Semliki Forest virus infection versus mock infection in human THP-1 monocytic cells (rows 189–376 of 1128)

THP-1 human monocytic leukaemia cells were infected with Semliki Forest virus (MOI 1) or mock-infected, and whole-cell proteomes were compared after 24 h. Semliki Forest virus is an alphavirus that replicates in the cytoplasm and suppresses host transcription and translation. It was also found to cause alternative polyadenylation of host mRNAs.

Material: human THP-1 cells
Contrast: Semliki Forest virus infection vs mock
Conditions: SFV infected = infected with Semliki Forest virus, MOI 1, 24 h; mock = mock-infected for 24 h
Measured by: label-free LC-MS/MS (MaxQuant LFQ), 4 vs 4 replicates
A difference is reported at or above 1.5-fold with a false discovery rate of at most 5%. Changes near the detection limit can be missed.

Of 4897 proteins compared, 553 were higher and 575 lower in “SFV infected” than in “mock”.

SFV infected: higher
gene name	protein	fold change
NCK2	Cytoplasmic protein NCK2	2.7×
ZNF668	Zinc finger protein 668	2.7×
AGA	N(4)-(beta-N-acetylglucosaminyl)-L-asparaginase	2.6×
CTPS2	CTP synthase 2	2.6×
CD68	Macrosialin	2.6×
CYBB	NADPH oxidase 2	2.6×
VNN1	Pantetheinase	2.6×
PRCP	Lysosomal Pro-X carboxypeptidase	2.6×
PDPR	Pyruvate dehydrogenase phosphatase regulatory subunit, mitochondrial	2.6×
RAB5A	Ras-related protein Rab-5A	2.6×
RPL28	Large ribosomal subunit protein eL28	2.5×
MRPL12	Large ribosomal subunit protein bL12m	2.5×
MAP7D1	MAP7 domain-containing protein 1	2.5×
REPS1	RalBP1-associated Eps domain-containing protein 1	2.5×
MYB	Transcriptional activator Myb	2.5×
HMGN1	Non-histone chromosomal protein HMG-14	2.5×
NDUFB5	NADH dehydrogenase [ubiquinone] 1 beta subcomplex subunit 5, mitochondrial	2.5×
ZBTB7B	Zinc finger and BTB domain-containing protein 7B	2.5×
CYC1	Cytochrome c1, heme protein, mitochondrial	2.5×
UBA5	Ubiquitin-like modifier-activating enzyme 5	2.5×
FAM210A	Protein FAM210A	2.5×
LYRM4	LYR motif-containing protein 4	2.5×
PHB2	Prohibitin-2	2.4×
CISD1	CDGSH iron-sulfur domain-containing protein 1	2.4×
HELB	DNA helicase B	2.4×
CCDC127	Coiled-coil domain-containing protein 127	2.4×
RPL15	Large ribosomal subunit protein eL15	2.4×
TAPBP	Tapasin	2.4×
CIP2A	Protein CIP2A	2.4×
GIPC3	PDZ domain-containing protein GIPC3	2.4×
SAMD4B	Protein Smaug homolog 2	2.4×
YTHDF1	YTH domain-containing family protein 1	2.4×
TOMM6	Mitochondrial import receptor subunit TOM6 homolog	2.4×
TSPO	Translocator protein	2.4×
FMR1	Fragile X messenger ribonucleoprotein 1	2.3×
KCTD10	BTB/POZ domain-containing adapter for CUL3-mediated RhoA degradation protein 3	2.3×
CDC37	Hsp90 co-chaperone Cdc37	2.3×
C1QBP	Complement component 1 Q subcomponent-binding protein, mitochondrial	2.3×
RPL26L1	Ribosomal protein uL24-like	2.3×
CYB5R1	NADH-cytochrome b5 reductase 1	2.3×
ATP5F1EP2/ATP5F1E	ATP synthase subunit epsilon-like protein, mitochondrial	2.3×
RER1	Protein RER1	2.3×
APOBEC3G	DNA dC->dU-editing enzyme APOBEC-3G	2.3×
H2AX/H2AC1	Histone H2AX	2.3×
SAMD9L	Sterile alpha motif domain-containing protein 9-like	2.3×
UBR2	E3 ubiquitin-protein ligase UBR2	2.3×
RBX1	E3 ubiquitin-protein ligase RBX1	2.3×
STX17	Syntaxin-17	2.3×
ACSL1	Long-chain-fatty-acid--CoA ligase 1	2.2×
EHMT2	Histone-lysine N-methyltransferase EHMT2	2.2×
ALDH5A1	Succinate-semialdehyde dehydrogenase, mitochondrial	2.2×
B3GALT6	Beta-1,3-galactosyltransferase 6	2.2×
CHID1	Chitinase domain-containing protein 1	2.2×
CBX4	E3 SUMO-protein ligase CBX4	2.2×
GADD45GIP1	Large ribosomal subunit protein mL64	2.2×
POLR1E	DNA-directed RNA polymerase I subunit RPA49	2.2×
TRAF6	TNF receptor-associated factor 6	2.2×
RAB1A	Ras-related protein Rab-1A	2.2×
MECR	Enoyl-[acyl-carrier-protein] reductase, mitochondrial	2.2×
NDUFS8	NADH dehydrogenase [ubiquinone] iron-sulfur protein 8, mitochondrial	2.2×
GRWD1	Glutamate-rich WD repeat-containing protein 1	2.2×
SVIL	Supervillin	2.2×
GBP4	Guanylate-binding protein 4	2.2×
RNF113A	E3 ubiquitin-protein ligase RNF113A	2.2×
CMPK2	UMP-CMP kinase 2, mitochondrial	2.2×
SOD2	Superoxide dismutase [Mn], mitochondrial	2.2×
SLC25A20	Mitochondrial carnitine/acylcarnitine carrier protein	2.2×
MOGS	Mannosyl-oligosaccharide glucosidase	2.1×
CRIP1	Cysteine-rich protein 1	2.1×
TOMM5	Mitochondrial import receptor subunit TOM5 homolog	2.1×
CREG1	Protein CREG1	2.1×
TMED2	Transmembrane emp24 domain-containing protein 2	2.1×
BCAT2	Branched-chain-amino-acid aminotransferase, mitochondrial	2.1×
SFXN4	Sideroflexin-4	2.1×
HACD3	Very-long-chain (3R)-3-hydroxyacyl-CoA dehydratase 3	2.1×
TOMM7	Mitochondrial import receptor subunit TOM7 homolog	2.1×
ORC3	Origin recognition complex subunit 3	2.1×
H1-0	Histone H1.0	2.1×
ACOT4	Peroxisomal succinyl-coenzyme A thioesterase	2.1×
SMARCB1	SWI/SNF-related matrix-associated actin-dependent regulator of chromatin subfamily B member 1	2.1×
SLC38A10	Solute carrier family 38 member 10	2.1×
TXN2	Thioredoxin, mitochondrial	2.1×
HK1	Hexokinase-1	2.1×
AGK	Acylglycerol kinase, mitochondrial	2.1×
NCAPG2	Condensin-2 complex subunit G2	2.1×
LAT2	Linker for activation of T-cells family member 2	2.1×
EML2	Echinoderm microtubule-associated protein-like 2	2.1×
PIGS	GPI-anchor transamidase component PIGS	2.1×
COA3	Cytochrome c oxidase assembly factor 3 homolog, mitochondrial	2.1×
SSR4	Translocon-associated protein subunit delta	2.1×
RAB13	Ras-related protein Rab-13	2.1×
RALA	Ras-related protein Ral-A	2.1×
CD2BP2	CD2 antigen cytoplasmic tail-binding protein 2	2×
DDA1	DET1- and DDB1-associated protein 1	2×

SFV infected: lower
gene	name	fold change
GCC2	GRIP and coiled-coil domain-containing protein 2	3×
TTK	Dual specificity protein kinase TTK	3×
TTC17	Tetratricopeptide repeat protein 17	3×
IQGAP3	Ras GTPase-activating-like protein IQGAP3	3×
POLR2K	DNA-directed RNA polymerases I, II, and III subunit RPABC4	3×
CASP9	Caspase-9	2.9×
MIEN1	Migration and invasion enhancer 1	2.9×
IGFBP7	Insulin-like growth factor-binding protein 7	2.9×
PPP4C	Serine/threonine-protein phosphatase 4 catalytic subunit	2.9×
PCLAF	PCNA-associated factor	2.9×
HCLS1	Hematopoietic lineage cell-specific protein	2.9×
ZWINT	Outer kinetochore KNL1 complex subunit ZWINT	2.9×
FNBP4	Formin-binding protein 4	2.9×
EIF4EBP2	Eukaryotic translation initiation factor 4E-binding protein 2	2.9×
GTF2E1	General transcription factor IIE subunit 1	2.9×
CMC2	COX assembly mitochondrial protein 2 homolog	2.9×
INF2	Inverted formin-2	2.8×
ENDOG	Endonuclease G, mitochondrial	2.8×
COA4	Cytochrome c oxidase assembly factor 4 homolog, mitochondrial	2.8×
OFD1	Centriole and centriolar satellite protein OFD1	2.8×
CENPC	Centromere protein C	2.8×
CHCHD2/CHCHD2P9	Coiled-coil-helix-coiled-coil-helix domain-containing protein 2	2.8×
METTL15	12S rRNA N(4)-cytidine methyltransferase METTL15	2.7×
GCFC2	Intron Large complex component GCFC2	2.7×
PHF3	PHD finger protein 3	2.7×
PEX19	Peroxisomal biogenesis factor 19	2.7×
HMMR	Hyaluronan mediated motility receptor	2.7×
BRF1	Transcription factor IIIB 90 kDa subunit	2.7×
LILRB4	Leukocyte immunoglobulin-like receptor subfamily B member 4	2.7×
GLA	Alpha-galactosidase A	2.6×
SELPLG	P-selectin glycoprotein ligand 1	2.6×
LSM3	U6 snRNA-associated Sm-like protein LSm3	2.6×
NCOR1	Nuclear receptor corepressor 1	2.6×
ZHX1	Zinc fingers and homeoboxes protein 1	2.6×
ATF7IP	Activating transcription factor 7-interacting protein 1	2.6×
NUSAP1	Nucleolar and spindle-associated protein 1	2.6×
SMG9	Nonsense-mediated mRNA decay factor SMG9	2.6×
FIGNL1	Fidgetin-like protein 1	2.5×
UBE2T	Ubiquitin-conjugating enzyme E2 T	2.5×
C5orf22	UPF0489 protein C5orf22	2.5×
SLC12A6/SLC12A4	Solute carrier family 12 member 6	2.5×
GNL3L	Guanine nucleotide-binding protein-like 3-like protein	2.5×
HERC2	E3 ubiquitin-protein ligase HERC2	2.5×
DAXX	Death domain-associated protein 6	2.5×
UTP11	Probable U3 small nucleolar RNA-associated protein 11	2.5×
LSM5	U6 snRNA-associated Sm-like protein LSm5	2.5×
C1orf52	UPF0690 protein C1orf52	2.5×
ALYREF	THO complex subunit 4	2.4×
CD46	Membrane cofactor protein	2.4×
GGCT	Gamma-glutamylcyclotransferase	2.4×
CEP55	Centrosomal protein of 55 kDa	2.4×
UFM1	Ubiquitin-fold modifier 1	2.4×
BOD1L1	Biorientation of chromosomes in cell division protein 1-like 1	2.4×
DFFA	DNA fragmentation factor subunit alpha	2.4×
METTL3	N(6)-adenosine-methyltransferase catalytic subunit METTL3	2.4×
HEBP1	Heme-binding protein 1	2.4×
CLCC1	Chloride channel CLIC-like protein 1	2.4×
DIABLO	Diablo IAP-binding mitochondrial protein	2.4×
NUBP1	Cytosolic Fe-S cluster assembly factor NUBP1	2.4×
LTV1	Protein LTV1 homolog	2.4×
TMA16	Translation machinery-associated protein 16	2.4×
HDDC2	5'-deoxynucleotidase HDDC2	2.4×
TCF3	Transcription factor E2-alpha	2.4×
NUDT1	Oxidized purine nucleoside triphosphate hydrolase	2.4×
EIF4ENIF1	Eukaryotic translation initiation factor 4E transporter	2.4×
MINK1	Misshapen-like kinase 1	2.4×
TTF2	Transcription termination factor 2	2.3×
LGALS3	Galectin-3	2.3×
PPP1R27	Protein phosphatase 1 regulatory subunit 27	2.3×
ANKMY2	Ankyrin repeat and MYND domain-containing protein 2	2.3×
AGFG1	Arf-GAP domain and FG repeat-containing protein 1	2.3×
PEA15	Astrocytic phosphoprotein PEA-15	2.3×
NOL8	Nucleolar protein 8	2.3×
WDR33	pre-mRNA 3' end processing protein WDR33	2.3×
CCNK	Cyclin-K	2.3×
BRD3	Bromodomain-containing protein 3	2.3×
COA7	Cytochrome c oxidase assembly factor 7	2.3×
POTEE/POTEF	POTE ankyrin domain family member E	2.3×
NOP53	Ribosome biogenesis protein NOP53	2.3×
ZGPAT	Zinc finger CCCH-type with G patch domain-containing protein	2.3×
PRTN3	Myeloblastin	2.3×
POLR2A	DNA-directed RNA polymerase II subunit RPB1	2.3×
DDAH1	N(G),N(G)-dimethylarginine dimethylaminohydrolase 1	2.3×
NUB1	NEDD8 ultimate buster 1	2.3×
MEN1	Menin	2.3×
IRF8	Interferon regulatory factor 8	2.3×
THAP11	THAP domain-containing protein 11	2.3×
SMARCE1	SWI/SNF-related matrix-associated actin-dependent regulator of chromatin subfamily E member 1	2.3×
CUTC	Copper homeostasis protein cutC homolog	2.3×
MPI	Mannose-6-phosphate isomerase	2.3×
RPP25	Ribonuclease P protein subunit p25	2.3×
PTRHD1	Putative peptidyl-tRNA hydrolase PTRHD1	2.2×
TMEM30A	Cell cycle control protein 50A	2.2×
EHBP1L1	EH domain-binding protein 1-like protein 1	2.2×